Bacillus subtilis dapA – 4-hydroxy-tetrahydrodipicolinate synthase

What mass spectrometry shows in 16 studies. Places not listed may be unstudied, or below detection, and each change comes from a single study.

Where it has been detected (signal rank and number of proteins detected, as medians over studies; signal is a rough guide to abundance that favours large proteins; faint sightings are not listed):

pellicle biofilm [rank 170 of 2500 (1 study)]
spores and germinating cells [rank 170 of 1500 (1 study)]
cultured cells [rank 190 of 1600 (9 studies, middle half 130 to 240)]
endospores [rank 89 of 140 (1 study)]
spores [rank 320 of 1500 (2 studies, 250 to 380)]

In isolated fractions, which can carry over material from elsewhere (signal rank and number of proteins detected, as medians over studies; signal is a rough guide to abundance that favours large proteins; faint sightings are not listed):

cultured cells, soluble fraction [rank 150 of 1700 (1 study)]
cultured cells, cytosol [rank 130 of 930 (2 studies, 120 to 130)]